Streptomyces coelicolor SCO3229 (4-hydroxyphenylpyruvic acid dioxygenase)

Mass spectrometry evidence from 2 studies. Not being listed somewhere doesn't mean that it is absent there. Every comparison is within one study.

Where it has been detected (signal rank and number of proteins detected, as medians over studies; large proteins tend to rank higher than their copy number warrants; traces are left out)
- cultured cells | no. 930 of 1500 (1 study)

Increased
- Streptomyces coelicolor colonies grown on SFM agar; strain 2H1A vs wild type: quantified only in 2H1A (n=3)
- Streptomyces coelicolor colonies grown on SFM agar; strain 2H1I vs wild type: quantified only in 2H1I (n=3)
- Streptomyces coelicolor colonies grown on SFM agar; strain 8H1B vs wild type: quantified only in 8H1B (n=3)
- Streptomyces coelicolor colonies grown on SFM agar; strain 9H1A vs wild type: quantified only in 9H1A (n=3)
- Streptomyces coelicolor colonies grown on SFM agar; strain 9H1B vs wild type: quantified only in 9H1B (n=3)

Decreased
- Streptomyces coelicolor A3(2) scbA deletion strains grown on solid 79NG medium; atrA overexpression vs empty vector, both in scbA deletion strain, 27 h: 1.7x (n=3)